# LOC_Os03g57420, ML domain protein, putative, expressed, Oryza sativa

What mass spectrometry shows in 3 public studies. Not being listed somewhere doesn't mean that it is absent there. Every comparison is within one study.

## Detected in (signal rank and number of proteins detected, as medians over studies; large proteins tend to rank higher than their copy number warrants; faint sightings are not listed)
• leaf (Oryza sativa with Magnaporthe oryzae) — no. 1200 of 2300 (1 study)
• leaf — no. 1800 of 4500 (2 studies, 720 to 2800)
• seedling — no. 2200 of 4200 (1 study)